# Protein content of untreated human U1 promonocytic cells latently infected with HIV-1 (1 to 160 of 6439)

U1 cells are a subclone of the human promonocytic lymphoma line U937 that carries integrated HIV-1 provirus. They express little virus at rest but can be induced, so they serve as a cell model of latent HIV infection in the monocyte lineage. Here the cells were grown in standard serum-containing medium without treatment and analysed as whole-cell lysates.

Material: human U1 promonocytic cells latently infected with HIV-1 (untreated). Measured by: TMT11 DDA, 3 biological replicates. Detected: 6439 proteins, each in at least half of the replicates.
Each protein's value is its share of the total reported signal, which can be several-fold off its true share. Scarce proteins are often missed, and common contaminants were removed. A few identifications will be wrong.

{"rank": 1, "gene": "NCL", "protein": "Nucleolin", "share (ppm)": 9500}
{"rank": 2, "gene": "GAPDH", "protein": "Glyceraldehyde-3-phosphate dehydrogenase", "share (ppm)": 8400}
{"rank": 3, "gene": "ENO1", "protein": "Alpha-enolase", "share (ppm)": 7700}
{"rank": 4, "gene": "HSPD1", "protein": "60 kDa heat shock protein, mitochondrial", "share (ppm)": 7400}
{"rank": 5, "gene": "P4HB", "protein": "Protein disulfide-isomerase", "share (ppm)": 5800}
{"rank": 6, "gene": "MSN", "protein": "Moesin", "share (ppm)": 5700}
{"rank": 7, "gene": "PGK1", "protein": "Phosphoglycerate kinase 1", "share (ppm)": 5700}
{"rank": 8, "gene": "MYH9", "protein": "Myosin-9", "share (ppm)": 5300}
{"rank": 9, "gene": "ALDOA", "protein": "Fructose-bisphosphate aldolase A", "share (ppm)": 5300}
{"rank": 10, "gene": "HSPA8", "protein": "Heat shock cognate 71 kDa protein", "share (ppm)": 5100}
{"rank": 11, "gene": "EEF2", "protein": "Elongation factor 2", "share (ppm)": 4900}
{"rank": 12, "gene": "NPM1", "protein": "Nucleophosmin", "share (ppm)": 4900}
{"rank": 13, "gene": "ACTB", "protein": "Actin, cytoplasmic 1", "share (ppm)": 4500}
{"rank": 14, "gene": "PRKDC", "protein": "DNA-dependent protein kinase catalytic subunit", "share (ppm)": 4200}
{"rank": 15, "gene": "GPI", "protein": "Glucose-6-phosphate isomerase", "share (ppm)": 3800}
{"rank": 16, "gene": "HNRNPU", "protein": "Heterogeneous nuclear ribonucleoprotein U", "share (ppm)": 3600}
{"rank": 17, "gene": "HSPA5", "protein": "Endoplasmic reticulum chaperone BiP", "share (ppm)": 3500}
{"rank": 18, "gene": "CORO1A", "protein": "Coronin-1A", "share (ppm)": 3400}
{"rank": 19, "gene": "LCP1", "protein": "Plastin-2", "share (ppm)": 3400}
{"rank": 20, "gene": "LRPPRC", "protein": "Leucine-rich PPR motif-containing protein, mitochondrial", "share (ppm)": 3200}
{"rank": 21, "gene": "PKM", "protein": "Pyruvate kinase PKM", "share (ppm)": 3100}
{"rank": 22, "gene": "STIP1", "protein": "Stress-induced-phosphoprotein 1", "share (ppm)": 3100}
{"rank": 23, "gene": "FASN", "protein": "Fatty acid synthase", "share (ppm)": 3100}
{"rank": 24, "gene": "CALR", "protein": "Calreticulin", "share (ppm)": 3100}
{"rank": 25, "gene": "HSPA9", "protein": "Stress-70 protein, mitochondrial", "share (ppm)": 3100}
{"rank": 26, "gene": "ANXA6", "protein": "Annexin A6", "share (ppm)": 2900}
{"rank": 27, "gene": "PLEC", "protein": "Plectin", "share (ppm)": 2800}
{"rank": 28, "gene": "PFN1", "protein": "Profilin-1", "share (ppm)": 2800}
{"rank": 29, "gene": "PDIA3", "protein": "Protein disulfide-isomerase A3", "share (ppm)": 2800}
{"rank": 30, "gene": "DYNC1H1", "protein": "Cytoplasmic dynein 1 heavy chain 1", "share (ppm)": 2700}
{"rank": 31, "gene": "RPL3", "protein": "Large ribosomal subunit protein uL3", "share (ppm)": 2700}
{"rank": 32, "gene": "HSP90AA1", "protein": "Heat shock protein HSP 90-alpha", "share (ppm)": 2600}
{"rank": 33, "gene": "PPIA", "protein": "Peptidyl-prolyl cis-trans isomerase A", "share (ppm)": 2500}
{"rank": 34, "gene": "HSPE1", "protein": "10 kDa heat shock protein, mitochondrial", "share (ppm)": 2400}
{"rank": 35, "gene": "HNRNPM", "protein": "Heterogeneous nuclear ribonucleoprotein M", "share (ppm)": 2400}
{"rank": 36, "gene": "LDHB", "protein": "L-lactate dehydrogenase B chain", "share (ppm)": 2400}
{"rank": 37, "gene": "TALDO1", "protein": "Transaldolase", "share (ppm)": 2400}
{"rank": 38, "gene": "AHNAK", "protein": "Neuroblast differentiation-associated protein AHNAK", "share (ppm)": 2400}
{"rank": 39, "gene": "FLNA", "protein": "Filamin-A", "share (ppm)": 2400}
{"rank": 40, "gene": "ATP5F1A", "protein": "ATP synthase F(1) complex subunit alpha, mitochondrial", "share (ppm)": 2300}
{"rank": 41, "gene": "PTMA", "protein": "Prothymosin alpha", "share (ppm)": 2300}
{"rank": 42, "gene": "LDHA", "protein": "L-lactate dehydrogenase A chain", "share (ppm)": 2300}
{"rank": 43, "gene": "CCT2", "protein": "T-complex protein 1 subunit beta", "share (ppm)": 2300}
{"rank": 44, "gene": "HSP90B1", "protein": "Endoplasmin", "share (ppm)": 2300}
{"rank": 45, "gene": "TLN1", "protein": "Talin-1", "share (ppm)": 2300}
{"rank": 46, "gene": "CCT5", "protein": "T-complex protein 1 subunit epsilon", "share (ppm)": 2300}
{"rank": 47, "gene": "ACTN4", "protein": "Alpha-actinin-4", "share (ppm)": 2200}
{"rank": 48, "gene": "ARHGDIB", "protein": "Rho GDP-dissociation inhibitor 2", "share (ppm)": 2200}
{"rank": 49, "gene": "SSB", "protein": "Lupus La protein", "share (ppm)": 2200}
{"rank": 50, "gene": "MDH2", "protein": "Malate dehydrogenase, mitochondrial", "share (ppm)": 2200}
{"rank": 51, "gene": "CCT8", "protein": "T-complex protein 1 subunit theta", "share (ppm)": 2200}
{"rank": 52, "gene": "HNRNPK", "protein": "Heterogeneous nuclear ribonucleoprotein K", "share (ppm)": 2100}
{"rank": 53, "gene": "HNRNPA2B1", "protein": "Heterogeneous nuclear ribonucleoproteins A2/B1", "share (ppm)": 2100}
{"rank": 54, "gene": "EPRS1", "protein": "Bifunctional glutamate/proline--tRNA ligase", "share (ppm)": 2100}
{"rank": 55, "gene": "GARS1", "protein": "Glycine--tRNA ligase", "share (ppm)": 2100}
{"rank": 56, "gene": "TCP1", "protein": "T-complex protein 1 subunit alpha", "share (ppm)": 2000}
{"rank": 57, "gene": "FKBP4", "protein": "Peptidyl-prolyl cis-trans isomerase FKBP4", "share (ppm)": 2000}
{"rank": 58, "gene": "UBA1", "protein": "Ubiquitin-like modifier-activating enzyme 1", "share (ppm)": 2000}
{"rank": 59, "gene": "TPI1", "protein": "Triosephosphate isomerase", "share (ppm)": 2000}
{"rank": 60, "gene": "HNRNPA3", "protein": "Heterogeneous nuclear ribonucleoprotein A3", "share (ppm)": 1900}
{"rank": 61, "gene": "HSP90AB1", "protein": "Heat shock protein HSP 90-beta", "share (ppm)": 1900}
{"rank": 62, "gene": "EIF3A", "protein": "Eukaryotic translation initiation factor 3 subunit A", "share (ppm)": 1900}
{"rank": 63, "gene": "WDR1", "protein": "WD repeat-containing protein 1", "share (ppm)": 1900}
{"rank": 64, "gene": "MCM3", "protein": "DNA replication licensing factor MCM3", "share (ppm)": 1900}
{"rank": 65, "gene": "CAP1", "protein": "Adenylyl cyclase-associated protein 1", "share (ppm)": 1900}
{"rank": 66, "gene": "PDCD6IP", "protein": "Programmed cell death 6-interacting protein", "share (ppm)": 1800}
{"rank": 67, "gene": "PCNA", "protein": "Proliferating cell nuclear antigen", "share (ppm)": 1800}
{"rank": 68, "gene": "EEF1A1", "protein": "Elongation factor 1-alpha 1", "share (ppm)": 1800}
{"rank": 69, "gene": "RPS19", "protein": "Small ribosomal subunit protein eS19", "share (ppm)": 1800}
{"rank": 70, "gene": "RPL6", "protein": "Large ribosomal subunit protein eL6", "share (ppm)": 1800}
{"rank": 71, "gene": "PARP1", "protein": "Poly [ADP-ribose] polymerase 1", "share (ppm)": 1800}
{"rank": 72, "gene": "RPS3A", "protein": "Small ribosomal subunit protein eS1", "share (ppm)": 1800}
{"rank": 73, "gene": "PA2G4", "protein": "Proliferation-associated protein 2G4", "share (ppm)": 1700}
{"rank": 74, "gene": "RPL5", "protein": "Large ribosomal subunit protein uL18", "share (ppm)": 1700}
{"rank": 75, "gene": "NOLC1", "protein": "Nucleolar and coiled-body phosphoprotein 1", "share (ppm)": 1700}
{"rank": 76, "gene": "TPR", "protein": "Nucleoprotein TPR", "share (ppm)": 1700}
{"rank": 77, "gene": "XRCC5", "protein": "X-ray repair cross-complementing protein 5", "share (ppm)": 1700}
{"rank": 78, "gene": "RACK1", "protein": "Small ribosomal subunit protein RACK1", "share (ppm)": 1600}
{"rank": 79, "gene": "CCT3", "protein": "T-complex protein 1 subunit gamma", "share (ppm)": 1600}
{"rank": 80, "gene": "CLTC", "protein": "Clathrin heavy chain 1", "share (ppm)": 1600}
{"rank": 81, "gene": "HNRNPA1", "protein": "Heterogeneous nuclear ribonucleoprotein A1", "share (ppm)": 1600}
{"rank": 82, "gene": "CCT7", "protein": "T-complex protein 1 subunit eta", "share (ppm)": 1600}
{"rank": 83, "gene": "MTHFD1", "protein": "C-1-tetrahydrofolate synthase, cytoplasmic", "share (ppm)": 1600}
{"rank": 84, "gene": "CCT4", "protein": "T-complex protein 1 subunit delta", "share (ppm)": 1500}
{"rank": 85, "gene": "RPL7", "protein": "Large ribosomal subunit protein uL30", "share (ppm)": 1500}
{"rank": 86, "gene": "YWHAZ", "protein": "14-3-3 protein zeta/delta", "share (ppm)": 1500}
{"rank": 87, "gene": "RPL4", "protein": "Large ribosomal subunit protein uL4", "share (ppm)": 1500}
{"rank": 88, "gene": "TPP2", "protein": "Tripeptidyl-peptidase 2", "share (ppm)": 1500}
{"rank": 89, "gene": "SFPQ", "protein": "Splicing factor, proline- and glutamine-rich", "share (ppm)": 1500}
{"rank": 90, "gene": "RPL7A", "protein": "Large ribosomal subunit protein eL8", "share (ppm)": 1500}
{"rank": 91, "gene": "NONO", "protein": "Non-POU domain-containing octamer-binding protein", "share (ppm)": 1500}
{"rank": 92, "gene": "H2AC20", "protein": "Histone H2A type 2-C", "share (ppm)": 1500}
{"rank": 93, "gene": "YWHAE", "protein": "14-3-3 protein epsilon", "share (ppm)": 1500}
{"rank": 94, "gene": "CFL1", "protein": "Cofilin-1", "share (ppm)": 1500}
{"rank": 95, "gene": "VCP", "protein": "Transitional endoplasmic reticulum ATPase", "share (ppm)": 1500}
{"rank": 96, "gene": "EEF1G", "protein": "Elongation factor 1-gamma", "share (ppm)": 1500}
{"rank": 97, "gene": "EEF1B2", "protein": "Elongation factor 1-beta", "share (ppm)": 1500}
{"rank": 98, "gene": "RPL13", "protein": "Large ribosomal subunit protein eL13", "share (ppm)": 1400}
{"rank": 99, "gene": "CAD", "protein": "Multifunctional protein CAD", "share (ppm)": 1400}
{"rank": 100, "gene": "HNRNPC", "protein": "Heterogeneous nuclear ribonucleoproteins C1/C2", "share (ppm)": 1400}
{"rank": 101, "gene": "HADHA", "protein": "Trifunctional enzyme subunit alpha, mitochondrial", "share (ppm)": 1400}
{"rank": 102, "gene": "SUPT16H", "protein": "FACT complex subunit SPT16", "share (ppm)": 1400}
{"rank": 103, "gene": "ACLY", "protein": "ATP-citrate synthase", "share (ppm)": 1400}
{"rank": 104, "gene": "TKT", "protein": "Transketolase", "share (ppm)": 1400}
{"rank": 105, "gene": "STMN1", "protein": "Stathmin", "share (ppm)": 1400}
{"rank": 106, "gene": "SMC2", "protein": "Structural maintenance of chromosomes protein 2", "share (ppm)": 1400}
{"rank": 107, "gene": "XRCC6", "protein": "X-ray repair cross-complementing protein 6", "share (ppm)": 1400}
{"rank": 108, "gene": "SND1", "protein": "Staphylococcal nuclease domain-containing protein 1", "share (ppm)": 1400}
{"rank": 109, "gene": "TUFM", "protein": "Elongation factor Tu, mitochondrial", "share (ppm)": 1400}
{"rank": 110, "gene": "CCT6A", "protein": "T-complex protein 1 subunit zeta", "share (ppm)": 1400}
{"rank": 111, "gene": "SMC1A", "protein": "Structural maintenance of chromosomes protein 1A", "share (ppm)": 1400}
{"rank": 112, "gene": "TMSB4X", "protein": "Thymosin beta-4", "share (ppm)": 1400}
{"rank": 113, "gene": "TPM4", "protein": "Tropomyosin alpha-4 chain", "share (ppm)": 1400}
{"rank": 114, "gene": "TRIM28", "protein": "Transcription intermediary factor 1-beta", "share (ppm)": 1400}
{"rank": 115, "gene": "CAT", "protein": "Catalase", "share (ppm)": 1400}
{"rank": 116, "gene": "SF3B1", "protein": "Splicing factor 3B subunit 1", "share (ppm)": 1400}
{"rank": 117, "gene": "DHX9", "protein": "ATP-dependent RNA helicase A", "share (ppm)": 1300}
{"rank": 118, "gene": "HMGB1", "protein": "High mobility group protein B1", "share (ppm)": 1300}
{"rank": 119, "gene": "MDH1", "protein": "Malate dehydrogenase, cytoplasmic", "share (ppm)": 1300}
{"rank": 120, "gene": "MCM2", "protein": "DNA replication licensing factor MCM2", "share (ppm)": 1300}
{"rank": 121, "gene": "SNRNP200", "protein": "U5 small nuclear ribonucleoprotein 200 kDa helicase", "share (ppm)": 1300}
{"rank": 122, "gene": "RPS7", "protein": "Small ribosomal subunit protein eS7", "share (ppm)": 1300}
{"rank": 123, "gene": "RNH1", "protein": "Ribonuclease inhibitor", "share (ppm)": 1300}
{"rank": 124, "gene": "MCM4", "protein": "DNA replication licensing factor MCM4", "share (ppm)": 1300}
{"rank": 125, "gene": "MCM7", "protein": "DNA replication licensing factor MCM7", "share (ppm)": 1300}
{"rank": 126, "gene": "AARS1", "protein": "Alanine--tRNA ligase, cytoplasmic", "share (ppm)": 1300}
{"rank": 127, "gene": "RPL21", "protein": "Large ribosomal subunit protein eL21", "share (ppm)": 1300}
{"rank": 128, "gene": "SPTBN1", "protein": "Spectrin beta chain, non-erythrocytic 1", "share (ppm)": 1300}
{"rank": 129, "gene": "HSPH1", "protein": "Heat shock protein 105 kDa", "share (ppm)": 1300}
{"rank": 130, "gene": "RPS4X", "protein": "Small ribosomal subunit protein eS4, X isoform", "share (ppm)": 1300}
{"rank": 131, "gene": "DDX5", "protein": "Probable ATP-dependent RNA helicase DDX5", "share (ppm)": 1300}
{"rank": 132, "gene": "LMNA", "protein": "Prelamin-A/C", "share (ppm)": 1300}
{"rank": 133, "gene": "RCC2", "protein": "Protein RCC2", "share (ppm)": 1300}
{"rank": 134, "gene": "MKI67", "protein": "Proliferation marker protein Ki-67", "share (ppm)": 1300}
{"rank": 135, "gene": "RPS2", "protein": "Small ribosomal subunit protein uS5", "share (ppm)": 1300}
{"rank": 136, "gene": "PRPF8", "protein": "Pre-mRNA-processing-splicing factor 8", "share (ppm)": 1300}
{"rank": 137, "gene": "HNRNPL", "protein": "Heterogeneous nuclear ribonucleoprotein L", "share (ppm)": 1200}
{"rank": 138, "gene": "KHSRP", "protein": "Far upstream element-binding protein 2", "share (ppm)": 1200}
{"rank": 139, "gene": "DDB1", "protein": "DNA damage-binding protein 1", "share (ppm)": 1200}
{"rank": 140, "gene": "PYGL", "protein": "Glycogen phosphorylase, liver form", "share (ppm)": 1200}
{"rank": 141, "gene": "PPIB", "protein": "Peptidyl-prolyl cis-trans isomerase B", "share (ppm)": 1200}
{"rank": 142, "gene": "HMGB2", "protein": "High mobility group protein B2", "share (ppm)": 1200}
{"rank": 143, "gene": "MCM6", "protein": "DNA replication licensing factor MCM6", "share (ppm)": 1200}
{"rank": 144, "gene": "HUWE1", "protein": "E3 ubiquitin-protein ligase HUWE1", "share (ppm)": 1200}
{"rank": 145, "gene": "PRKCSH", "protein": "Glucosidase 2 subunit beta", "share (ppm)": 1200}
{"rank": 146, "gene": "RPS3", "protein": "Small ribosomal subunit protein uS3", "share (ppm)": 1200}
{"rank": 147, "gene": "ACAT1", "protein": "Acetyl-CoA acetyltransferase, mitochondrial", "share (ppm)": 1200}
{"rank": 148, "gene": "IPO5", "protein": "Importin-5", "share (ppm)": 1200}
{"rank": 149, "gene": "PDIA4", "protein": "Protein disulfide-isomerase A4", "share (ppm)": 1200}
{"rank": 150, "gene": "VCL", "protein": "Vinculin", "share (ppm)": 1200}
{"rank": 151, "gene": "DARS1", "protein": "Aspartate--tRNA ligase, cytoplasmic", "share (ppm)": 1200}
{"rank": 152, "gene": "AHCY", "protein": "Adenosylhomocysteinase", "share (ppm)": 1200}
{"rank": 153, "gene": "PAICS", "protein": "Bifunctional phosphoribosylaminoimidazole carboxylase/phosphoribosylaminoimidazole succinocarboxamide synthetase", "share (ppm)": 1200}
{"rank": 154, "gene": "NUMA1", "protein": "Nuclear mitotic apparatus protein 1", "share (ppm)": 1200}
{"rank": 155, "gene": "SMC3", "protein": "Structural maintenance of chromosomes protein 3", "share (ppm)": 1200}
{"rank": 156, "gene": "NUDC", "protein": "Nuclear migration protein nudC", "share (ppm)": 1200}
{"rank": 157, "gene": "EIF5B", "protein": "Eukaryotic translation initiation factor 5B", "share (ppm)": 1200}
{"rank": 158, "gene": "ANXA2", "protein": "Annexin A2", "share (ppm)": 1200}
{"rank": 159, "gene": "MATR3", "protein": "Matrin-3", "share (ppm)": 1100}
{"rank": 160, "gene": "RPS10", "protein": "Small ribosomal subunit protein eS10", "share (ppm)": 1100}

The most abundant proteins include glycolytic enzymes (GAPDH, ENO1, PGK1, ALDOA), chaperones and nucleolin, as expected for a fast-growing cultured line. Leukocyte proteins such as coronin-1A, plastin-2 and the Rho GDP-dissociation inhibitor ARHGDIB rank high and reflect the haematopoietic origin of the cells.